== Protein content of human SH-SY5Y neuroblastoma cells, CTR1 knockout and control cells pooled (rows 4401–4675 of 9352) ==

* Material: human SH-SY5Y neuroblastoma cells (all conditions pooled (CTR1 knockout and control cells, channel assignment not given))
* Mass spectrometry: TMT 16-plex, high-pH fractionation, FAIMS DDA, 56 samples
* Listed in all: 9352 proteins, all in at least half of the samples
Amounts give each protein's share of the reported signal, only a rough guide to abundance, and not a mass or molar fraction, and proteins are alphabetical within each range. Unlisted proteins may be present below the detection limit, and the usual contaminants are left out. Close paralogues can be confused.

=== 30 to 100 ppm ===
{"gene": "AAR2", "protein": "Protein AAR2 homolog"}
{"gene": "ABCD1", "protein": "ATP-binding cassette sub-family D member 1"}
{"gene": "ABRACL", "protein": "Costars family protein ABRACL"}
{"gene": "ACAD11", "protein": "Acyl-CoA dehydrogenase family member 11"}
{"gene": "ACTBL2", "protein": "Beta-actin-like protein 2"}
{"gene": "ACTR3B", "protein": "Actin-related protein 3B"}
{"gene": "ACTR6", "protein": "Actin-related protein 6"}
{"gene": "ADD2", "protein": "Beta-adducin"}
{"gene": "AGAP1", "protein": "Arf-GAP with GTPase, ANK repeat and PH domain-containing protein 1"}
{"gene": "AGO3", "protein": "Protein argonaute-3"}
{"gene": "ALG11", "protein": "GDP-Man:Man(3)GlcNAc(2)-PP-Dol alpha-1,2-mannosyltransferase"}
{"gene": "ALG8", "protein": "Dolichyl pyrophosphate Glc1Man9GlcNAc2 alpha-1,3-glucosyltransferase"}
{"gene": "ALKBH4", "protein": "Alpha-ketoglutarate-dependent dioxygenase alkB homolog 4"}
{"gene": "ANKMY2", "protein": "Ankyrin repeat and MYND domain-containing protein 2"}
{"gene": "ANKRD28", "protein": "Serine/threonine-protein phosphatase 6 regulatory ankyrin repeat subunit A"}
{"gene": "ANKRD52", "protein": "Serine/threonine-protein phosphatase 6 regulatory ankyrin repeat subunit C"}
{"gene": "ANP32E", "protein": "Acidic leucine-rich nuclear phosphoprotein 32 family member E"}
{"gene": "AP1S2", "protein": "AP-1 complex subunit sigma-2"}
{"gene": "AP4M1", "protein": "AP-4 complex subunit mu-1"}
{"gene": "ARHGAP21", "protein": "Rho GTPase-activating protein 21"}
{"gene": "ARL6IP1", "protein": "ADP-ribosylation factor-like protein 6-interacting protein 1"}
{"gene": "ARRB2", "protein": "Beta-arrestin-2"}
{"gene": "ATP11A", "protein": "Phospholipid-transporting ATPase IH"}
{"gene": "ATPAF1", "protein": "ATP synthase mitochondrial F1 complex assembly factor 1"}
{"gene": "AURKB", "protein": "Aurora kinase B"}
{"gene": "BCAR1", "protein": "Breast cancer anti-estrogen resistance protein 1"}
{"gene": "BCORL1", "protein": "BCL-6 corepressor-like protein 1"}
{"gene": "BDH1", "protein": "D-beta-hydroxybutyrate dehydrogenase, mitochondrial"}
{"gene": "BID", "protein": "BH3-interacting domain death agonist"}
{"gene": "BLOC1S1", "protein": "Biogenesis of lysosome-related organelles complex 1 subunit 1"}
{"gene": "BLTP3A", "protein": "Bridge-like lipid transfer protein family member 3A"}
{"gene": "BLVRB", "protein": "Flavin reductase (NADPH)"}
{"gene": "BSDC1", "protein": "BSD domain-containing protein 1"}
{"gene": "C1orf198", "protein": "Uncharacterized protein C1orf198"}
{"gene": "C1orf52", "protein": "UPF0690 protein C1orf52"}
{"gene": "C2orf49", "protein": "Ashwin"}
{"gene": "C5orf22", "protein": "UPF0489 protein C5orf22"}
{"gene": "CANT1", "protein": "Soluble calcium-activated nucleotidase 1"}
{"gene": "CASP2", "protein": "Caspase-2"}
{"gene": "CCDC88C", "protein": "Protein Daple"}
{"gene": "CCM2", "protein": "Cerebral cavernous malformations 2 protein"}
{"gene": "CCNB2", "protein": "G2/mitotic-specific cyclin-B2"}
{"gene": "CCNH", "protein": "Cyclin-H"}
{"gene": "CDCA5", "protein": "Sororin"}
{"gene": "CDR2L", "protein": "Cerebellar degeneration-related protein 2-like"}
{"gene": "CEP78", "protein": "Centrosomal protein of 78 kDa"}
{"gene": "CHCHD4", "protein": "Mitochondrial intermembrane space import and assembly protein 40"}
{"gene": "CHM", "protein": "Rab proteins geranylgeranyltransferase component A 1"}
{"gene": "CHPF2", "protein": "Chondroitin sulfate glucuronyltransferase"}
{"gene": "CIZ1", "protein": "Cip1-interacting zinc finger protein"}
{"gene": "CLASRP", "protein": "CLK4-associating serine/arginine rich protein"}
{"gene": "CNOT11", "protein": "CCR4-NOT transcription complex subunit 11"}
{"gene": "CNOT7", "protein": "CCR4-NOT transcription complex subunit 7"}
{"gene": "CNTFR", "protein": "Ciliary neurotrophic factor receptor subunit alpha"}
{"gene": "COMMD6", "protein": "COMM domain-containing protein 6"}
{"gene": "COMMD8", "protein": "COMM domain-containing protein 8"}
{"gene": "COQ7", "protein": "NADPH-dependent 3-demethoxyubiquinone 3-hydroxylase, mitochondrial"}
{"gene": "COX17", "protein": "Cytochrome c oxidase copper chaperone"}
{"gene": "COX7A2L", "protein": "Cytochrome c oxidase subunit 7A2-like, mitochondrial"}
{"gene": "CRABP2", "protein": "Cellular retinoic acid-binding protein 2"}
{"gene": "CRIPT", "protein": "Cysteine-rich PDZ-binding protein"}
{"gene": "CUL9", "protein": "Cullin-9"}
{"gene": "CUTA", "protein": "Protein CutA"}
{"gene": "CWC25", "protein": "Pre-mRNA-splicing factor CWC25 homolog"}
{"gene": "DAPK3", "protein": "Death-associated protein kinase 3"}
{"gene": "DAXX", "protein": "Death domain-associated protein 6"}
{"gene": "DCAF10", "protein": "DDB1- and CUL4-associated factor 10"}
{"gene": "DCAKD", "protein": "Dephospho-CoA kinase domain-containing protein"}
{"gene": "DCP2", "protein": "m7GpppN-mRNA hydrolase"}
{"gene": "DHRS7B", "protein": "Dehydrogenase/reductase SDR family member 7B"}
{"gene": "DHX35", "protein": "Probable ATP-dependent RNA helicase DHX35"}
{"gene": "DTL", "protein": "Denticleless protein homolog"}
{"gene": "DUSP3", "protein": "Dual specificity protein phosphatase 3"}
{"gene": "ECI1", "protein": "Enoyl-CoA delta isomerase 1, mitochondrial"}
{"gene": "EDEM3", "protein": "ER degradation-enhancing alpha-mannosidase-like protein 3"}
{"gene": "EFNA5", "protein": "Ephrin-A5"}
{"gene": "EIF1", "protein": "Eukaryotic translation initiation factor 1"}
{"gene": "EIF1AD", "protein": "Probable RNA-binding protein EIF1AD"}
{"gene": "ELMO2", "protein": "Engulfment and cell motility protein 2"}
{"gene": "EMSY", "protein": "BRCA2-interacting transcriptional repressor EMSY"}
{"gene": "EPHA2", "protein": "Ephrin type-A receptor 2"}
{"gene": "EPHB2", "protein": "Ephrin type-B receptor 2"}
{"gene": "EPHX1", "protein": "Epoxide hydrolase 1"}
{"gene": "ERAL1", "protein": "GTPase Era, mitochondrial"}
{"gene": "ERCC5", "protein": "DNA excision repair protein ERCC-5"}
{"gene": "ESPL1", "protein": "Separin"}
{"gene": "ESRRG", "protein": "Estrogen-related receptor gamma"}
{"gene": "FAM177A1", "protein": "Protein FAM177A1"}
{"gene": "FAM32A", "protein": "Protein FAM32A"}
{"gene": "FAT1", "protein": "Protocadherin Fat 1"}
{"gene": "FBXO38", "protein": "F-box only protein 38"}
{"gene": "FBXW9", "protein": "F-box/WD repeat-containing protein 9"}
{"gene": "FCF1", "protein": "rRNA-processing protein FCF1 homolog"}
{"gene": "FKBP2", "protein": "Peptidyl-prolyl cis-trans isomerase FKBP2"}
{"gene": "FTH1", "protein": "Ferritin heavy chain"}
{"gene": "FUCA1", "protein": "Tissue alpha-L-fucosidase"}
{"gene": "GALNT1", "protein": "Polypeptide N-acetylgalactosaminyltransferase 1"}
{"gene": "GALNT6", "protein": "Polypeptide N-acetylgalactosaminyltransferase 6"}
{"gene": "GCLM", "protein": "Glutamate--cysteine ligase regulatory subunit"}
{"gene": "GGCX", "protein": "Vitamin K-dependent gamma-carboxylase"}
{"gene": "GLCCI1", "protein": "Glucocorticoid-induced transcript 1 protein"}
{"gene": "GLTP", "protein": "Glycolipid transfer protein"}
{"gene": "GM2A", "protein": "Ganglioside GM2 activator"}
{"gene": "GPN1", "protein": "GPN-loop GTPase 1"}
{"gene": "GRN", "protein": "Progranulin"}
{"gene": "GRPEL2", "protein": "GrpE protein homolog 2, mitochondrial"}
{"gene": "GSTA4", "protein": "Glutathione S-transferase A4"}
{"gene": "GSTT1", "protein": "Glutathione S-transferase theta-1"}
{"gene": "GTPBP2", "protein": "GTP-binding protein 2"}
{"gene": "H2AZ2", "protein": "Histone H2A.V"}
{"gene": "H6PD", "protein": "GDH/6PGL endoplasmic bifunctional protein"}
{"gene": "HACE1", "protein": "E3 ubiquitin-protein ligase HACE1"}
{"gene": "HIKESHI", "protein": "Protein Hikeshi"}
{"gene": "HINT2", "protein": "Adenosine 5'-monophosphoramidase HINT2"}
{"gene": "HJURP", "protein": "Holliday junction recognition protein"}
{"gene": "HLA-A", "protein": "HLA class I histocompatibility antigen, A alpha chain"}
{"gene": "HMGN4", "protein": "High mobility group nucleosome-binding domain-containing protein 4"}
{"gene": "HS1BP3", "protein": "HCLS1-binding protein 3"}
{"gene": "HS2ST1", "protein": "Heparan sulfate 2-O-sulfotransferase 1"}
{"gene": "HTRA2", "protein": "Serine protease HTRA2, mitochondrial"}
{"gene": "IBA57", "protein": "Iron-sulfur cluster assembly factor IBA57, mitochondrial"}
{"gene": "IMPACT", "protein": "Protein IMPACT"}
{"gene": "INSM2", "protein": "Insulinoma-associated protein 2"}
{"gene": "INTS14", "protein": "Integrator complex subunit 14"}
{"gene": "ITGB5", "protein": "Integrin beta-5"}
{"gene": "JMJD6", "protein": "Bifunctional arginine demethylase and lysyl-hydroxylase JMJD6"}
{"gene": "KATNAL1", "protein": "Katanin p60 ATPase-containing subunit A-like 1"}
{"gene": "KYAT1", "protein": "Kynurenine--oxoglutarate transaminase 1"}
{"gene": "LENG8", "protein": "Leukocyte receptor cluster member 8"}
{"gene": "LGALSL", "protein": "Galectin-related protein"}
{"gene": "LIX1L", "protein": "LIX1-like protein"}
{"gene": "LMAN2L", "protein": "VIP36-like protein"}
{"gene": "LZTR1", "protein": "Leucine-zipper-like transcriptional regulator 1"}
{"gene": "MACO1", "protein": "Macoilin"}
{"gene": "MAN1B1", "protein": "Endoplasmic reticulum mannosyl-oligosaccharide 1,2-alpha-mannosidase"}
{"gene": "MAP9", "protein": "Microtubule-associated protein 9"}
{"gene": "MAPK7", "protein": "Mitogen-activated protein kinase 7"}
{"gene": "MAPK8IP3", "protein": "C-Jun-amino-terminal kinase-interacting protein 3"}
{"gene": "MARF1", "protein": "Meiosis regulator and mRNA stability factor 1"}
{"gene": "MBLAC2", "protein": "Acyl-coenzyme A thioesterase MBLAC2"}
{"gene": "MCAT", "protein": "Malonyl-CoA-acyl carrier protein transacylase, mitochondrial"}
{"gene": "MEAK7", "protein": "MTOR-associated protein MEAK7"}
{"gene": "MED6", "protein": "Mediator of RNA polymerase II transcription subunit 6"}
{"gene": "MED8", "protein": "Mediator of RNA polymerase II transcription subunit 8"}
{"gene": "MGMT", "protein": "Methylated-DNA--protein-cysteine methyltransferase"}
{"gene": "MIA2", "protein": "Melanoma inhibitory activity protein 2"}
{"gene": "MMGT1", "protein": "ER membrane protein complex subunit 5"}
{"gene": "MMS22L", "protein": "Protein MMS22-like"}
{"gene": "MOB3A", "protein": "MOB kinase activator 3A"}
{"gene": "MRPL18", "protein": "Large ribosomal subunit protein uL18m"}
{"gene": "MRPL23", "protein": "Large ribosomal subunit protein uL23m"}
{"gene": "MRPL54", "protein": "Large ribosomal subunit protein mL54"}
{"gene": "MRPS10", "protein": "Small ribosomal subunit protein uS10m"}
{"gene": "MT2A", "protein": "Metallothionein-2"}
{"gene": "MYCBP", "protein": "c-Myc-binding protein"}
{"gene": "NACA", "protein": "Nascent polypeptide-associated complex subunit alpha, muscle-specific form"}
{"gene": "NCAM2", "protein": "Neural cell adhesion molecule 2"}
{"gene": "NCAPH2", "protein": "Condensin-2 complex subunit H2"}
{"gene": "NDUFA3", "protein": "NADH dehydrogenase [ubiquinone] 1 alpha subcomplex subunit 3"}
{"gene": "NFIA", "protein": "Nuclear factor 1 A-type"}
{"gene": "NOA1", "protein": "Nitric oxide-associated protein 1"}
{"gene": "NOTCH3", "protein": "Neurogenic locus notch homolog protein 3"}
{"gene": "NR2C2", "protein": "Nuclear receptor subfamily 2 group C member 2"}
{"gene": "NRF1", "protein": "Nuclear respiratory factor 1"}
{"gene": "NSMCE2", "protein": "E3 SUMO-protein ligase NSE2"}
{"gene": "NTAN1", "protein": "Protein N-terminal asparagine amidohydrolase"}
{"gene": "NUDCD2", "protein": "NudC domain-containing protein 2"}
{"gene": "NUDT16", "protein": "U8 snoRNA-decapping enzyme"}
{"gene": "NUMBL", "protein": "Numb-like protein"}
{"gene": "NUSAP1", "protein": "Nucleolar and spindle-associated protein 1"}
{"gene": "OTUD4", "protein": "OTU domain-containing protein 4"}
{"gene": "PACC1", "protein": "Proton-activated chloride channel"}
{"gene": "PACSIN3", "protein": "Protein kinase C and casein kinase substrate in neurons protein 3"}
{"gene": "PASK", "protein": "PAS domain-containing serine/threonine-protein kinase"}
{"gene": "PAXIP1", "protein": "PAX-interacting protein 1"}
{"gene": "PCTP", "protein": "Phosphatidylcholine transfer protein"}
{"gene": "PEX3", "protein": "Peroxisomal biogenesis factor 3"}
{"gene": "PFDN4", "protein": "Prefoldin subunit 4"}
{"gene": "PHRF1", "protein": "PHD and RING finger domain-containing protein 1"}
{"gene": "PIP4P1", "protein": "Type 1 phosphatidylinositol 4,5-bisphosphate 4-phosphatase"}
{"gene": "PITHD1", "protein": "PITH domain-containing protein 1"}
{"gene": "PKP2", "protein": "Plakophilin-2"}
{"gene": "PLCXD3", "protein": "PI-PLC X domain-containing protein 3"}
{"gene": "PLEKHA5", "protein": "Pleckstrin homology domain-containing family A member 5"}
{"gene": "PMF1", "protein": "Polyamine-modulated factor 1"}
{"gene": "POLR2I", "protein": "DNA-directed RNA polymerase II subunit RPB9"}
{"gene": "POLR3F", "protein": "DNA-directed RNA polymerase III subunit RPC6"}
{"gene": "PON2", "protein": "Serum paraoxonase/arylesterase 2"}
{"gene": "PPIC", "protein": "Peptidyl-prolyl cis-trans isomerase C"}
{"gene": "PPP6R2", "protein": "Serine/threonine-protein phosphatase 6 regulatory subunit 2"}
{"gene": "PRKAB1", "protein": "5'-AMP-activated protein kinase subunit beta-1"}
{"gene": "PRMT9", "protein": "Protein arginine N-methyltransferase 9"}
{"gene": "PTPN13", "protein": "Tyrosine-protein phosphatase non-receptor type 13"}
{"gene": "QTRT1", "protein": "Queuine tRNA-ribosyltransferase catalytic subunit 1"}
{"gene": "RAB23", "protein": "Ras-related protein Rab-23"}
{"gene": "RAB39A", "protein": "Ras-related protein Rab-39A"}
{"gene": "RAB5B", "protein": "Ras-related protein Rab-5B"}
{"gene": "RAD1", "protein": "Cell cycle checkpoint protein RAD1"}
{"gene": "RBM20", "protein": "RNA-binding protein 20"}
{"gene": "RBPMS", "protein": "RNA-binding protein with multiple splicing"}
{"gene": "REPIN1", "protein": "DNA-binding protein REPIN1"}
{"gene": "RER1", "protein": "Protein RER1"}
{"gene": "RFX1", "protein": "MHC class II regulatory factor RFX1"}
{"gene": "RHOB", "protein": "Rho-related GTP-binding protein RhoB"}
{"gene": "RIMOC1", "protein": "RAB7A-interacting MON1-CCZ1 complex subunit 1"}
{"gene": "RLF", "protein": "Zinc finger protein Rlf"}
{"gene": "RNF14", "protein": "E3 ubiquitin-protein ligase RNF14"}
{"gene": "ROR1", "protein": "Inactive tyrosine-protein kinase transmembrane receptor ROR1"}
{"gene": "RP9", "protein": "Retinitis pigmentosa 9 protein"}
{"gene": "RPE", "protein": "Ribulose-phosphate 3-epimerase"}
{"gene": "RSBN1", "protein": "Lysine-specific demethylase 9"}
{"gene": "RWDD1", "protein": "RWD domain-containing protein 1"}
{"gene": "SAMD9", "protein": "Sterile alpha motif domain-containing protein 9"}
{"gene": "SCFD2", "protein": "Sec1 family domain-containing protein 2"}
{"gene": "SH3D19", "protein": "SH3 domain-containing protein 19"}
{"gene": "SHROOM3", "protein": "Protein Shroom3"}
{"gene": "SLBP", "protein": "Histone RNA hairpin-binding protein"}
{"gene": "SLC25A46", "protein": "Mitochondrial outer membrane protein SLC25A46"}
{"gene": "SMAP2", "protein": "Stromal membrane-associated protein 2"}
{"gene": "SMYD3", "protein": "Histone-lysine N-methyltransferase SMYD3"}
{"gene": "SOX11", "protein": "Transcription factor SOX-11"}
{"gene": "SPC24", "protein": "Kinetochore protein Spc24"}
{"gene": "SPICE1", "protein": "Spindle and centriole-associated protein 1"}
{"gene": "SPIN1", "protein": "Spindlin-1"}
{"gene": "SPRYD4", "protein": "SPRY domain-containing protein 4"}
{"gene": "SRSF12", "protein": "Serine/arginine-rich splicing factor 12"}
{"gene": "STAM2", "protein": "Signal transducing adapter molecule 2"}
{"gene": "STAMBPL1", "protein": "AMSH-like protease"}
{"gene": "STX7", "protein": "Syntaxin-7"}
{"gene": "STXBP4", "protein": "Syntaxin-binding protein 4"}
{"gene": "SYNE3", "protein": "Nesprin-3"}
{"gene": "TAB1", "protein": "TGF-beta-activated kinase 1 and MAP3K7-binding protein 1"}
{"gene": "TAF1", "protein": "Transcription initiation factor TFIID subunit 1"}
{"gene": "TAF9", "protein": "Transcription initiation factor TFIID subunit 9"}
{"gene": "TARBP2", "protein": "RISC-loading complex subunit TARBP2"}
{"gene": "TBCK", "protein": "TBC domain-containing protein kinase-like protein"}
{"gene": "TCF3", "protein": "Transcription factor E2-alpha"}
{"gene": "TEFM", "protein": "Transcription elongation factor, mitochondrial"}
{"gene": "TENT4B", "protein": "Terminal nucleotidyltransferase 4B"}
{"gene": "TIMM9", "protein": "Mitochondrial import inner membrane translocase subunit Tim9"}
{"gene": "TJAP1", "protein": "Tight junction-associated protein 1"}
{"gene": "TMEM131", "protein": "Transmembrane protein 131"}
{"gene": "TMSB10", "protein": "Thymosin beta-10"}
{"gene": "TMT1A", "protein": "Thiol S-methyltransferase TMT1A"}
{"gene": "TNKS", "protein": "Poly [ADP-ribose] polymerase tankyrase-1"}
{"gene": "TOM1L1", "protein": "TOM1-like protein 1"}
{"gene": "TPD52", "protein": "Tumor protein D52"}
{"gene": "TRAPPC13", "protein": "Trafficking protein particle complex subunit 13"}
{"gene": "TRAPPC2L", "protein": "Trafficking protein particle complex subunit 2-like protein"}
{"gene": "TRIM13", "protein": "E3 ubiquitin-protein ligase TRIM13"}
{"gene": "TRIM5", "protein": "Tripartite motif-containing protein 5"}
{"gene": "TRMU", "protein": "Mitochondrial tRNA-specific 2-thiouridylase 1"}
{"gene": "TST", "protein": "Thiosulfate sulfurtransferase"}
{"gene": "TTC17", "protein": "Tetratricopeptide repeat protein 17"}
{"gene": "TTC19", "protein": "Tetratricopeptide repeat protein 19, mitochondrial"}
{"gene": "TTC39C", "protein": "Tetratricopeptide repeat protein 39C"}
{"gene": "TTC9C", "protein": "Tetratricopeptide repeat protein 9C"}
{"gene": "TUBGCP5", "protein": "Gamma-tubulin complex component 5"}
{"gene": "TWNK", "protein": "Twinkle mtDNA helicase"}
{"gene": "UBE2E1", "protein": "Ubiquitin-conjugating enzyme E2 E1"}
{"gene": "UBE2G2", "protein": "Ubiquitin-conjugating enzyme E2 G2"}
{"gene": "UBN2", "protein": "Ubinuclein-2"}
{"gene": "UBQLN1", "protein": "Ubiquilin-1"}
{"gene": "USP1", "protein": "Ubiquitin carboxyl-terminal hydrolase 1"}
{"gene": "USP3", "protein": "Ubiquitin carboxyl-terminal hydrolase 3"}
{"gene": "WARS2", "protein": "Tryptophan--tRNA ligase, mitochondrial"}
{"gene": "WDR37", "protein": "WD repeat-containing protein 37"}
{"gene": "WDR59", "protein": "GATOR2 complex protein WDR59"}
{"gene": "WLS", "protein": "Protein wntless homolog"}
{"gene": "YIPF5", "protein": "Protein YIPF5"}
{"gene": "ZC3HAV1L", "protein": "Zinc finger CCCH-type antiviral protein 1-like"}
{"gene": "ZDBF2", "protein": "DBF4-type zinc finger-containing protein 2"}
{"gene": "ZFP91", "protein": "E3 ubiquitin-protein ligase ZFP91"}
{"gene": "ZGPAT", "protein": "Zinc finger CCCH-type with G patch domain-containing protein"}
{"gene": "ZNF579", "protein": "Zinc finger protein 579"}